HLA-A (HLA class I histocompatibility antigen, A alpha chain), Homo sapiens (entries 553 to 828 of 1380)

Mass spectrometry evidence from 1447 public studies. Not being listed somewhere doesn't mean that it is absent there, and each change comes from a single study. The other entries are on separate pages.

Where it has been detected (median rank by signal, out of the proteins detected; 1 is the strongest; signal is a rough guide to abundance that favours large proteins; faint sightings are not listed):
bone marrow stromal cells	#950 of 2800 (2 studies, 620 to 1300)
JHOC-5 cells	#1500 of 6900 (2 studies, 590 to 2400)
placental villi	#1000 of 3200 (1 study)
RD cells	#1600 of 7700 (2 studies, 1500 to 1700)
skeletal muscle fibers	#890 of 2400 (4 studies, 720 to 1400)
2102Ep cells	#1000 of 3200 (1 study)
SW480 and SW620 cells	#1100 of 3700 (1 study)
BeWo b30 cells	#1100 of 3400 (1 study)
C3A cells	#1100 of 3400 (1 study)
HaCaT cells (Homo sapiens with Human alphaherpesvirus 1)	#1400 of 5800 (1 study)
Calu-3 cells (Homo sapiens with Severe acute respiratory syndrome coronavirus 2)	#1600 of 7400 (4 studies, 530 to 3100)
stratum corneum	#1100 of 3500 (1 study)
colon cancer cells	#1400 of 6100 (1 study)
skin organoid epidermis	#1500 of 7100 (1 study)
brain	#1200 of 4500 (4 studies, 640 to 2500)
Caco-2 cells	#1300 of 4500 (5 studies, 460 to 3600)
DLD-1 cells	#1200 of 4200 (8 studies, middle half 1000 to 1500)
iPSC-derived cardioids	#1300 of 4600 (1 study)
exocrine pancreas parenchyma	#1500 of 5900 (1 study)
HFFF-TERT fibroblasts (Homo sapiens with Human betaherpesvirus 5)	#1600 of 7000 (2 studies, 1100 to 2100)
RPE1 cells	#1200 of 3800 (4 studies, 790 to 1600)
SK-N-SH cells	#1100 of 3300 (1 study)
thyroid	#840 of 1900 (3 studies, 450 to 1400)
Huh7 cells	#1600 of 7000 (8 studies, middle half 790 to 2700)
coronary artery endothelial cells	#1100 of 3100 (3 studies, 1000 to 1500)
VL-17A cells	#1500 of 6100 (1 study)
A-498 cells	#1400 of 5300 (2 studies, 140 to 2700)
NB4 cells	#1400 of 4900 (2 studies, 950 to 1800)
OE19 cells	#1100 of 3200 (1 study)
intrahepatic cholangiocarcinoma cell lines	#1000 of 2700 (1 study)
substantia nigra	#1400 of 5000 (2 studies, 920 to 1800)
H292 cells	#800 of 1700 (1 study)
SEM cells	#1800 of 8100 (1 study)
P12-ICHIKAWA cells	#1100 of 3300 (1 study)
heart left ventricle	#1400 of 5500 (3 studies, 1200 to 2400)
colon mucosa	#1200 of 3700 (4 studies, 410 to 1600)
cerebrospinal fluid	#690 of 1200 (8 studies, middle half 620 to 810)
RD cells (Homo sapiens with Enterovirus A71)	#1000 of 2600 (1 study)
BT-20 cells	#1500 of 6000 (2 studies, 1300 to 1800)
left atrial appendage	#940 of 2200 (1 study)
cultured adipocytes	#1600 of 6000 (1 study)
ES-2 cells	#1400 of 4800 (1 study)
SK-N-SH cells (Homo sapiens with West Nile virus)	#1100 of 3200 (1 study)
HEK293 Flp-In cells	#1900 of 8400 (1 study)
HCCLM3 cells	#1600 of 5800 (1 study)
endothelial cells	#1100 of 2700 (2 studies, 250 to 1900)
A549 cells	#1700 of 6500 (24 studies, middle half 1000 to 2600)
HAP1 cells	#1700 of 7000 (8 studies, middle half 1400 to 2200)
MelJuSo cells	#1500 of 5000 (2 studies, 1300 to 1700)
cerebral cortex	#1500 of 5500 (4 studies, 1200 to 3100)
organotypic epidermis	#1700 of 6700 (1 study)
small airway	#1100 of 2600 (1 study)
stem cell-derived islets	#1400 of 4700 (1 study)
OMM2.3 cells	#1200 of 3300 (1 study)
A549-ACE2 cells	#1600 of 5700 (3 studies, 930 to 2300)
N/TERT keratinocytes	#1400 of 4700 (1 study)
breast cell lines	#1000 of 2300 (1 study)
A549 cells (Homo sapiens with Influenza B virus)	#1500 of 5300 (1 study)
BT-474 cells	#1800 of 7300 (2 studies, 1500 to 2200)
saliva	#740 of 1200 (1 study)
AsPC-1 cells	#1400 of 4600 (2 studies, 1000 to 1900)
mesenchymal stem cells	#1500 of 4800 (4 studies, 480 to 4200)
KURAMOCHI cells	#1600 of 5100 (1 study)
pluripotent stem cells	#1600 of 5600 (1 study)
placenta	#1100 of 2500 (1 study)
OCI-Ly1 cells	#2000 of 7900 (1 study)
adipocytes	#1400 of 3700 (2 studies, 1300 to 1400)
chorionic villi	#860 of 1500 (1 study)
left ventricle	#1600 of 5000 (5 studies, 760 to 2200)
Ewing sarcoma xenograft tumors (Homo sapiens with Mus musculus)	#1700 of 5600 (1 study)
UPMM3 cells	#1300 of 3200 (1 study)
soleus muscle	#1700 of 5800 (1 study)
BE(2)-C cells	#2000 of 7400 (1 study)
iPSC-derived cardiomyocytes	#1800 of 6200 (5 studies, 1000 to 3600)
BLM cells	#2000 of 7700 (1 study)
myoblasts (Homo sapiens with Zika virus)	#1300 of 3300 (1 study)
ovary	#1400 of 3600 (2 studies, 880 to 1900)
skeletal muscle	#1200 of 2600 (12 studies, middle half 730 to 1400)
lymph node	#1000 of 2000 (1 study)
TIG-3 cells	#1900 of 6700 (1 study)
HD-MB03 cells	#1500 of 4300 (2 studies, 870 to 2200)
anus	#1200 of 2600 (1 study)
nasal epithelium ALI culture (Homo sapiens with Severe acute respiratory syndrome coronavirus 2)	#1500 of 4300 (1 study)
BT-549 cells	#1600 of 4800 (3 studies, 1400 to 2700)
Caco-2 cells (Homo sapiens with Severe acute respiratory syndrome coronavirus 2)	#1700 of 5100 (4 studies, 1400 to 3600)
A549-ACE2 cells (Homo sapiens with Severe acute respiratory syndrome coronavirus 2)	#1800 of 5700 (3 studies, 960 to 2500)
choroid plexus organoids	#1900 of 6300 (1 study)
hematopoietic stem cells	#1400 of 3500 (1 study)
kidney tubules	#1700 of 5000 (1 study)
hippocampus	#1500 of 4200 (1 study)
BxPC-3 cells	#1400 of 3300 (3 studies, 790 to 1400)
middle temporal gyrus	#1400 of 3200 (1 study)
MCF-7 cells	#1900 of 6400 (17 studies, middle half 1600 to 2500)
HEK293T cells	#1800 of 6000 (26 studies, middle half 1100 to 3100)
cancer-associated fibroblasts	#2000 of 6700 (2 studies, 390 to 3500)
myoblasts	#1400 of 3400 (1 study)
OVCAR-3 cells	#2200 of 8700 (2 studies, 390 to 4100)
tumor interstitial fluid	#1100 of 2200 (1 study)
olfactory bulb	#1400 of 3000 (2 studies, 1300 to 1400)
HT-1080 cells	#1800 of 5000 (5 studies, 530 to 3500)
Patu-T cells	#1300 of 2800 (1 study)
iPSC-derived cardiac cells	#2100 of 6800 (1 study)
SK-N-BE(2) cells	#2000 of 6600 (2 studies, 940 to 3100)
renal proximal tubular epithelial cells (Homo sapiens with BK polyomavirus)	#2200 of 7500 (1 study)
HSC-6 cells	#1400 of 3200 (1 study)
H9 embryonic stem cells	#1700 of 4600 (1 study)
medulloblastoma	#2200 of 7700 (2 studies, 900 to 3600)
anterior lens capsule	#1900 of 5500 (1 study)
drain fluid	#980 of 1500 (1 study)
sensorimotor cortex	#1400 of 3200 (1 study)
THP-1 macrophages (Homo sapiens with Vaccinia virus)	#2200 of 7200 (1 study)
urothelial tumor cells	#1600 of 3700 (1 study)
HepAD38 cells	#1700 of 4400 (1 study)
Flp-In 293 cells	#2300 of 7700 (1 study)
SH-SY5Y cells	#2200 of 7500 (9 studies, middle half 2100 to 3500)
trophectoderm-like cells	#2400 of 8600 (1 study)
A549 cells (Homo sapiens with Severe acute respiratory syndrome coronavirus 2)	#1700 of 4100 (4 studies, 990 to 1800)
hepatic progenitor cells	#1500 of 3400 (1 study)
NCI-H23 cells	#2100 of 6100 (2 studies, 1800 to 2300)
Kasumi-1 cells	#2000 of 5900 (1 study)
renal proximal tubular epithelial cells	#2300 of 7500 (1 study)
stem cell-derived cerebral organoids	#2000 of 5600 (1 study)
iPSC-derived midbrain progenitor cells	#2200 of 6700 (1 study)
stem cell-derived cardiomyocyte aggregates	#1700 of 4000 (1 study)
colorectal cancer organoids	#1800 of 4600 (4 studies, 740 to 2500)
Tig120 fibroblasts	#1600 of 3500 (1 study)
SGBS preadipocytes	#1400 of 2600 (1 study)
testis	#2000 of 5700 (1 study)
urine	#1300 of 2300 (4 studies, 1200 to 1400)
Merkel cell carcinoma xenograft tumor (Homo sapiens with Mus musculus)	#2800 of 11000 (1 study)
HFF cells infected with parasites (Toxoplasma gondii with Homo sapiens)	#1700 of 4000 (1 study)
hepatocytes	#1600 of 3500 (7 studies, 1100 to 1900)
T47D cells	#1700 of 3700 (2 studies, 1000 to 2300)
A549 cells (Homo sapiens with Human adenovirus C serotype 5)	#2100 of 5600 (1 study)
pancreatic duct-like organoids	#2000 of 5000 (2 studies, 1600 to 2300)
U1 cells (Homo sapiens with Human immunodeficiency virus 1)	#2200 of 6400 (1 study)
sperm	#2300 of 6800 (2 studies, 2000 to 2600)
iPSC-derived midbrain dopaminergic neurons	#2300 of 6800 (2 studies, 2200 to 2400)
RERF-LC-KJ cells	#1600 of 3300 (1 study)
MOLT-4 cells	#2100 of 5600 (2 studies, 1600 to 2600)
urothelial tumoroids	#1700 of 3800 (1 study)
SW1710 cells	#1400 of 2500 (1 study)
white matter	#1700 of 3600 (3 studies, 1400 to 1800)
143B cells	#1900 of 4500 (1 study)
kidney organoids	#1800 of 3800 (2 studies, 1500 to 2100)
synovial membrane	#2400 of 7000 (1 study)
RH36 cells	#1900 of 4300 (1 study)
iPSC-derived retinal pigment epithelium	#2600 of 7600 (1 study)
QBI-293 cells	#2500 of 7000 (1 study)
MO3.13 cells	#1700 of 3100 (1 study)
pheochromocytoma cells	#1800 of 3600 (1 study)
midbrain organoids	#2400 of 6300 (1 study)
iPSC-derived cardiomyocyte differentiation culture	#2000 of 4400 (1 study)
fibroblasts (Homo sapiens with human cytomegalovirus)	#2500 of 6600 (1 study)
cultured breast cell line	#2500 of 6900 (1 study)
SUP-T1 cells	#1700 of 3100 (1 study)
nasal epithelium ALI culture	#2000 of 4300 (1 study)
HEK293T cells (Homo sapiens with Severe acute respiratory syndrome coronavirus 2)	#2300 of 5200 (1 study)
iPSC-derived neurons	#2500 of 6600 (3 studies, 2100 to 4500)
LM2 cells	#2700 of 7400 (1 study)
iPS cells	#2100 of 4300 (3 studies, 740 to 2500)
cartilage chondrocytes	#1800 of 3100 (1 study)
temporal cortex	#2200 of 4800 (2 studies, 1600 to 2800)
cerebral organoids	#2600 of 6500 (6 studies, 1200 to 3800)
embryonic stem cells	#2700 of 7100 (6 studies, 810 to 3000)
cerebellum	#1900 of 3400 (2 studies)
telencephalic organoids	#2500 of 5900 (1 study)
prefrontal cortex	#3000 of 8500 (1 study)
adrenal medulla	#1600 of 2400 (1 study)
brainstem organoids	#1800 of 3000 (1 study)
prostate cancer organoids	#2800 of 7100 (1 study)
frontal cortex	#2100 of 4100 (3 studies, 1100 to 2900)
A549 cells (Homo sapiens with Simian adenovirus Y25 with Severe acute respiratory syndrome coronavirus 2)	#2700 of 6400 (1 study)
A673 cells	#2700 of 6300 (1 study)
teratoma	#2000 of 3400 (1 study)
VM-Cub-1 cells	#1700 of 2400 (1 study)
Hep3B2.1-7 cells	#2800 of 6600 (1 study)
WM239A cells	#2900 of 7200 (1 study)
OVSAHO cells	#2500 of 5000 (1 study)
right atrium	#2600 of 5200 (2 studies, 2100 to 3000)
differentiated neural progenitor cells	#2800 of 5900 (1 study)
iPSC-derived neural cells	#3300 of 8300 (1 study)
cardiac organoids	#2600 of 5000 (2 studies, 1300 to 3800)
left atrium	#2700 of 5300 (1 study)
NCI-H1568 cells	#3100 of 7200 (1 study)
neural progenitor cells	#2800 of 5700 (3 studies, 1000 to 3100)
LNCaP cells	#2900 of 6300 (4 studies, 1900 to 4000)
medulla oblongata	#2000 of 2900 (1 study)
NIH:OVCAR-3 cells	#2600 of 4900 (1 study)
PSN1 cells	#3600 of 8900 (1 study)
ChiPS4 cells	#2400 of 3900 (1 study)
cortical organoids	#2700 of 4900 (4 studies, 2100 to 3300)
HFFF2 cells (Homo sapiens with Human betaherpesvirus 5)	#3300 of 6800 (1 study)
urothelial cells	#3500 of 7500 (1 study)
TEX cells	#3300 of 6800 (1 study)
urothelial cells (Homo sapiens with BK polyomavirus)	#3500 of 7500 (1 study)
neuroblastoma cells	#2500 of 3800 (1 study)
retina	#2600 of 4100 (2 studies, 1400 to 3900)
NBL-S cells	#2600 of 3900 (1 study)
COR-L24 cells	#3800 of 8500 (1 study)
induced neurons	#3500 of 7000 (4 studies, 1300 to 4300)
double-positive cells	#3200 of 5800 (1 study)
MDA-MB-231-LM2 cells	#3200 of 5600 (1 study)
neurons	#3200 of 5800 (1 study)
temporal lobe	#2600 of 3800 (1 study)
IGROV1 cells	#3100 of 5200 (1 study)
neural stem cells	#4000 of 8400 (2 studies, 3500 to 4600)
1BR3-hTERT cells	#3900 of 7400 (1 study)
hESC-derived organoids	#3900 of 7200 (1 study)
MEL202 R625G-DEG cells	#4100 of 7900 (1 study)
cervical squamous cell carcinoma cells	#3700 of 6300 (1 study)
SK-N-BE(2) cells (Homo sapiens with Human alphaherpesvirus 3)	#3500 of 5600 (1 study)
293T cells	#3400 of 5400 (2 studies, 1900 to 5000)
mammary xenograft tumor (Homo sapiens with Mus musculus)	#4300 of 8100 (1 study)
Ishikawa cells	#3600 of 5400 (2 studies, 2700 to 4400)
A549-hACE2 cells	#4000 of 6700 (1 study)
cancer cell lines	#4000 of 6600 (1 study)
ovarian clear cell carcinoma cells	#3900 of 6100 (1 study)
A549-hACE2 cells (Homo sapiens with Severe acute respiratory syndrome coronavirus 2)	#4100 of 6700 (1 study)
MCF7 and T47D cells	#4400 of 7400 (1 study)
embryoid bodies	#4600 of 7200 (1 study)
293T cells (Homo sapiens with Severe acute respiratory syndrome coronavirus 2)	#5000 of 7600 (1 study)
OV81.2 cells	#5000 of 7200 (1 study)
SNU-C5 cells	#5300 of 8000 (1 study)
SNU-C5 cells (Homo sapiens with Escherichia coli)	#5800 of 9100 (1 study)
1321N1 cells	#6800 of 11000 (1 study)

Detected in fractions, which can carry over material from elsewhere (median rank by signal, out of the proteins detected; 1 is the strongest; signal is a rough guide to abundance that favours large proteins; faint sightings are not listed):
EBV B lymphoblastoid cells, cell surface	#1 of 2700 (1 study)
AMO-1 cells, cell surface	#3 of 2600 (3 studies, 3 to 6)
myeloma cell lines, cell surface	#2 of 850 (1 study)
RPMI 8226 cells, cell surface	#4 of 2900 (2 studies, 3 to 5)
SUP-B15 cells, cell surface	#4 of 2300 (1 study)
REH cells, cell surface	#4 of 2300 (1 study)
KOPN-8 cells, cell surface	#4 of 2100 (1 study)
MM.1S cells, cell surface	#6 of 2900 (1 study)
CD4+ T cells, extracellular vesicles	#4 of 1000 (1 study)
regulatory T cells, extracellular vesicles	#4 of 840 (1 study)
myeloma plasma cells, cell surface	#8 of 2000 (1 study)
pancreatic cancer cell lines, cell surface	#11 of 3600 (1 study)
glioblastoma cells, mitochondria-associated membranes	#18 of 7500 (1 study)
plasma cells, cell surface	#13 of 3500 (1 study)
L363 cells, cell surface	#13 of 3000 (1 study)
TOM-1 cells, cell surface	#12 of 2300 (1 study)
B-ALL cell lines, cell surface	#7 of 750 (1 study)
natural killer cells, extracellular vesicles	#7 of 700 (1 study)
RS4;11 cells, cell surface	#15 of 2600 (1 study)
MT-2 cells, extracellular vesicles (Homo sapiens with human T-lymphotropic virus 1)	#7 of 570 (1 study)
B cells, cell surface (Homo sapiens with Human gammaherpesvirus 4)	#6 of 410 (1 study)
B cells, cell surface	#7 of 380 (1 study)
vascular smooth muscle cells, extracellular vesicles	#24 of 3900 (1 study)
SEM cells, cell surface	#20 of 2400 (1 study)
CD8+ T cells, extracellular vesicles	#10 of 580 (1 study)
MDA-MB-231 cells, cell surface	#10 of 310 (2 studies, 9 to 10)
MDA-MB-231 cells, membranes	#36 of 4300 (1 study)
SK-OV-3 cells, extracellular vesicles	#19 of 1200 (1 study)
BEL-1 cells, cell surface	#29 of 2300 (1 study)
P493-6 cells, membranes	#32 of 2700 (1 study)
trophectoderm stem cells, extracellular vesicles	#32 of 2300 (1 study)
CD4+ T cells, cell surface	#14 of 420 (1 study)
C91/PL cells, virions (Homo sapiens with Human T-lymphotropic virus 1)	#32 of 2100 (1 study)
PANC-1 cells, cell surface	#29 of 1400 (1 study)
placental mesenchymal stromal cells, extracellular vesicles	#25 of 880 (1 study)
colorectal cancer organoids, culture medium	#56 of 3700 (1 study)
trophectoderm stem cells, cell surface	#30 of 1000 (1 study)
engineered vascular tissue, soluble extract	#87 of 8100 (1 study)
ARPE-19 cells, early endosomes	#49 of 2600 (1 study)
SW480 cells, extracellular vesicles	#40 of 1600 (2 studies, 37 to 43)
A549 cells, early endosomes (Homo sapiens with Influenza A virus)	#93 of 7400 (1 study)
16HBE14o- cells, microvesicles (Homo sapiens with Mycobacteroides abscessus)	#74 of 4500 (1 study)
HFFF-TERT fibroblasts, cell surface	#48 of 1900 (2 studies, 31 to 64)
OMM2.5 cells, extracellular vesicles	#45 of 1600 (1 study)
pancreatic cancer cell lines, culture medium	#48 of 1800 (1 study)
BV-173 cells, cell surface	#60 of 2500 (1 study)
CD8+ T cell blasts, extracellular vesicles	#11 of 71 (1 study)
myoblasts, membranes	#72 of 3000 (1 study)
16HBE14o- cells, microvesicles	#82 of 3800 (1 study)
786-O cells, extracellular vesicles	#35 of 690 (1 study)